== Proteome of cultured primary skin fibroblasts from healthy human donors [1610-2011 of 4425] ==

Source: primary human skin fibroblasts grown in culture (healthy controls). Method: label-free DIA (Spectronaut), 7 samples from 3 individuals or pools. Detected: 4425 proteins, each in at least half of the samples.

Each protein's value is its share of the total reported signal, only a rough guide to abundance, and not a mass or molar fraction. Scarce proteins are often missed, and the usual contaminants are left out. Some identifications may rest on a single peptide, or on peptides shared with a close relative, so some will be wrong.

MAN2A1: 69 ppm; PTK7: 69 ppm; NUP54: 69 ppm; DNAJC8: 69 ppm; STRN: 69 ppm; TBCD: 69 ppm; FNBP1: 69 ppm; ACAT2: 69 ppm; SERPINB1: 69 ppm; DDRGK1: 68 ppm; MRPS23: 68 ppm.
EXOC4: 68 ppm; TMED4: 68 ppm; CKAP5: 68 ppm; CSRP2: 68 ppm; AP3S1: 68 ppm; VPS28: 68 ppm; FLOT2: 68 ppm; UBFD1: 68 ppm; RDH14: 68 ppm; NPEPL1: 68 ppm; HDAC2: 68 ppm.
CCDC124: 68 ppm; CZIB: 68 ppm; PYCR3: 68 ppm; ELMOD2: 68 ppm; PUF60: 67 ppm; EXOSC1: 67 ppm; GTPBP4: 67 ppm; GNAI1: 67 ppm; CYP1B1: 67 ppm; ACADSB: 67 ppm; DDX21: 67 ppm.
FARP1: 67 ppm; LNPK: 67 ppm; MRPL13: 67 ppm; GOLGA3: 67 ppm; EIF3C: 67 ppm; COPS3: 67 ppm; ECI2: 67 ppm; GOSR1: 67 ppm; FKBP8: 67 ppm; SF1: 67 ppm; PFDN2: 66 ppm.
TMEM205: 66 ppm; VAPB: 66 ppm; VPS4A: 66 ppm; ATAD3A: 66 ppm; TP53I3: 66 ppm; HMGB2: 66 ppm; UBLCP1: 66 ppm; DNAJA3: 66 ppm; NECAP2: 66 ppm; CASP3: 66 ppm; IVD: 66 ppm.
SAFB: 65 ppm; ENDOD1: 65 ppm; PSPC1: 65 ppm; VPS26B: 65 ppm; CDK5RAP3: 65 ppm; SART3: 65 ppm; ERLIN2: 65 ppm; PDCD5: 65 ppm; FKBP14: 65 ppm; SQSTM1: 65 ppm; CDC27: 65 ppm.
PSMF1: 65 ppm; MRPL21: 65 ppm; PLPP1: 65 ppm; TUBA4A: 65 ppm; NEU1: 64 ppm; AIDA: 64 ppm; RPF2: 64 ppm; PURB: 64 ppm; HNRNPA0: 64 ppm; CLCC1: 64 ppm; CTSC: 64 ppm.
PAM: 64 ppm; CPPED1: 64 ppm; DHRS3: 64 ppm; BBS2: 64 ppm; TGM2: 64 ppm; CLINT1: 64 ppm; PMPCA: 64 ppm; PPM1F: 64 ppm; PRRC2C: 64 ppm; PCNP: 64 ppm; GOLGB1: 64 ppm.
DNPEP: 64 ppm; CEMIP: 64 ppm; UFC1: 64 ppm; RRP9: 64 ppm; JAGN1: 64 ppm; NCK1: 63 ppm; GNPDA2: 63 ppm; QDPR: 63 ppm; IST1: 63 ppm; TMX4: 63 ppm; VAMP5: 63 ppm.
CERS2: 63 ppm; JPT1: 63 ppm; MFSD10: 63 ppm; PAIP1: 63 ppm; KIFBP: 63 ppm; GSTM2: 63 ppm; PARVA: 63 ppm; PLCD1: 63 ppm; PLGRKT: 63 ppm; PTGS1: 63 ppm; PDXDC1: 63 ppm.
NASP: 63 ppm; UQCR11: 63 ppm; ME2: 63 ppm; BZW2: 63 ppm; PDCD4: 62 ppm; KCTD12: 62 ppm; TSPAN3: 62 ppm; SLIT3: 62 ppm; SETD7: 62 ppm; SULF1: 62 ppm; SNRPB2: 62 ppm.
CPSF7: 62 ppm; PTPN1: 62 ppm; WIPF1: 62 ppm; PTEN: 62 ppm; RFTN1: 62 ppm; PGM2: 62 ppm; SPRYD4: 62 ppm; TRAM2: 62 ppm; TACO1: 62 ppm; NEK9: 61 ppm; DCTD: 61 ppm.
AGA: 61 ppm; DIABLO: 61 ppm; MGAT2: 61 ppm; TMEM126A: 61 ppm; C8orf82: 61 ppm; PMVK: 61 ppm; HTRA1: 61 ppm; COX6B1: 61 ppm; PGP: 61 ppm; GNL1: 61 ppm; NDUFA2: 61 ppm.
ICMT: 61 ppm; BROX: 61 ppm; PRRC2A: 61 ppm; NMI: 61 ppm; GPAA1: 61 ppm; SERPINE1: 61 ppm; ARFGAP3: 61 ppm; EMC4: 61 ppm; GORASP2: 61 ppm; HSP90AB4P: 61 ppm; CFAP20: 61 ppm.
NEXN: 60 ppm; ACSL4: 60 ppm; SGTA: 60 ppm; POLR2E: 60 ppm; BTF3L4: 60 ppm; RAB40C: 60 ppm; AKT1S1: 60 ppm; SERPINF1: 60 ppm; STX4: 60 ppm; RAC2: 60 ppm; NOP2: 60 ppm.
EMC2: 60 ppm; TMTC3: 60 ppm; EPN1: 60 ppm; MRPL24: 60 ppm; PPP4C: 60 ppm; GOLGA2: 60 ppm; WASL: 60 ppm; MRPL49: 60 ppm; CDH2: 59 ppm; PSME2: 59 ppm; HMGCL: 59 ppm.
ARFIP1: 59 ppm; PIGU: 59 ppm; GOSR2: 59 ppm; NAGLU: 59 ppm; DHRS4: 59 ppm; SH3GLB1: 59 ppm; SRRT: 59 ppm; HUWE1: 59 ppm; ACAA1: 59 ppm; PIP4K2A: 59 ppm; ARL2: 59 ppm.
S100A16: 59 ppm; ERAP1: 59 ppm; SCPEP1: 59 ppm; LTA4H: 59 ppm; UROD: 59 ppm; ITGA1: 59 ppm; GCDH: 59 ppm; KPNA3: 59 ppm; WDR18: 59 ppm; KPNA6: 59 ppm; POGLUT1: 59 ppm.
BPNT1: 59 ppm; DRG1: 59 ppm; RBBP4: 59 ppm; RTCA: 59 ppm; OXCT1: 58 ppm; ATP6V1D: 58 ppm; UBE2N: 58 ppm; KPNA2: 58 ppm; CSNK1A1: 58 ppm; GFM1: 58 ppm; ENPP1: 58 ppm.
TMED3: 58 ppm; RAB5B: 58 ppm; TMEM97: 58 ppm; TRA2B: 58 ppm; PPP5C: 58 ppm; H1-1: 58 ppm; GSTM3: 58 ppm; GIPC1: 58 ppm; MINPP1: 58 ppm; NECTIN2: 58 ppm; OXSR1: 58 ppm.
NOC2L: 58 ppm; WDR13: 58 ppm; AMPD2: 58 ppm; SGTB: 58 ppm; SLC12A4: 57 ppm; TBL2: 57 ppm; CRK: 57 ppm; NUP37: 57 ppm; LMAN2L: 57 ppm; CCDC9: 57 ppm; FBLN1: 57 ppm.
SLK: 57 ppm; TRIP6: 57 ppm; XPNPEP1: 57 ppm; GNAQ: 57 ppm; HAT1: 57 ppm; TMEM106B: 57 ppm; PLPBP: 57 ppm; SEC62: 57 ppm; PYCARD: 57 ppm; SOD2: 57 ppm; VPS26A: 57 ppm.
MRC2: 57 ppm; TOR1A: 57 ppm; DDX23: 56 ppm; CBX3: 56 ppm; POSTN: 56 ppm; FLOT1: 56 ppm; HSD17B11: 56 ppm; MCM2: 56 ppm; C11orf98: 56 ppm; NDUFA12: 56 ppm; MAVS: 56 ppm.
VPS25: 56 ppm; MRPS17: 56 ppm; IGF2R: 56 ppm; RFT1: 56 ppm; AIP: 56 ppm; ANO6: 56 ppm; RMDN3: 56 ppm; PSMB8: 56 ppm; TP53BP1: 56 ppm; KRT18: 56 ppm; SELENOH: 56 ppm.
NKTR: 56 ppm; EMC10: 56 ppm; PREB: 56 ppm; MCU: 56 ppm; MYCBP: 56 ppm; NIT2: 56 ppm; MRPL27: 55 ppm; PDLIM2: 55 ppm; ECPAS: 55 ppm; GATD1: 55 ppm; ACTR10: 55 ppm.
MRPL17: 55 ppm; PABPN1: 55 ppm; RUSF1: 55 ppm; RANBP3: 55 ppm; TOR1AIP2: 55 ppm; GAA: 55 ppm; CD99: 55 ppm; RFLNB: 55 ppm; NAE1: 55 ppm; ELOVL1: 55 ppm; TUBA1C: 55 ppm.
PRKRA: 55 ppm; NIT1: 55 ppm; ATP5PF: 55 ppm; MOB4: 55 ppm; COMMD1: 55 ppm; ALG5: 55 ppm; SMC3: 55 ppm; YIPF4: 55 ppm; UBXN1: 55 ppm; SLTM: 55 ppm; UBE2L3: 55 ppm.
ABR: 54 ppm; SIRPA: 54 ppm; TRAPPC5: 54 ppm; RAP1GDS1: 54 ppm; EIF4E2: 54 ppm; SCYL1: 54 ppm; SERPING1: 54 ppm; RAP2B: 54 ppm; STOML2: 54 ppm; MGAT1: 54 ppm; ALDOC: 54 ppm.
SMAP1: 54 ppm; NCKAP1: 54 ppm; PML: 54 ppm; HRAS: 54 ppm; TOP1: 54 ppm; CDK7: 54 ppm; CDH11: 54 ppm; PNP: 54 ppm; PFAS: 54 ppm; DDX27: 54 ppm; TSFM: 54 ppm.
NDUFA5: 54 ppm; RRP12: 54 ppm; PFKM: 54 ppm; ADAM10: 54 ppm; NHERF1: 54 ppm; GFPT2: 54 ppm; ECE1: 54 ppm; NCBP1: 53 ppm; TRA2A: 53 ppm; LGMN: 53 ppm; EIF2B3: 53 ppm.
CLPTM1: 53 ppm; GPX4: 53 ppm; PPFIBP1: 53 ppm; CNPY4: 53 ppm; STAM2: 53 ppm; CD58: 53 ppm; DYNLL2: 53 ppm; ASL: 53 ppm; EFNB1: 53 ppm; NUCKS1: 53 ppm; RRS1: 53 ppm.
AP1S1: 53 ppm; TIA1: 53 ppm; PREP: 53 ppm; PYCR2: 53 ppm; CHMP4A: 53 ppm; CUL5: 53 ppm; PRKAA1: 53 ppm; ACTL6A: 53 ppm; PRKG1: 53 ppm; PRKACA: 53 ppm; AGTRAP: 53 ppm.
FECH: 53 ppm; PELP1: 53 ppm; NUP160: 52 ppm; TMCO3: 52 ppm; MRPL45: 52 ppm; POLR2B: 52 ppm; ADPRS: 52 ppm; HIP1: 52 ppm; SNX5: 52 ppm; LEMD2: 52 ppm; SDF2: 52 ppm.
ERH: 52 ppm; POLDIP2: 52 ppm; LRRFIP2: 52 ppm; YIPF3: 52 ppm; AIMP2: 52 ppm; WASF2: 52 ppm; DECR2: 52 ppm; MTA2: 51 ppm; PTDSS1: 51 ppm; DCAKD: 51 ppm; TIMM44: 51 ppm.
TAOK1: 51 ppm; TMEM104: 51 ppm; DPP9: 51 ppm; MRPL15: 51 ppm; AKAP9: 51 ppm; NCBP2: 51 ppm; UFSP2: 51 ppm; GLUL: 51 ppm; ZNF207: 51 ppm; SNAP23: 51 ppm; CYP51A1: 51 ppm.
MRPL4: 51 ppm; TRMT112: 51 ppm; RIDA: 51 ppm; TOLLIP: 51 ppm; VAMP7: 51 ppm; ATG3: 51 ppm; ACP2: 51 ppm; EMG1: 51 ppm; CD2BP2: 51 ppm; DUSP3: 51 ppm; MRPS2: 51 ppm.
HAGH: 51 ppm; SRC: 51 ppm; MCM6: 50 ppm; RAB4A: 50 ppm; EIF4G3: 50 ppm; F13A1: 50 ppm.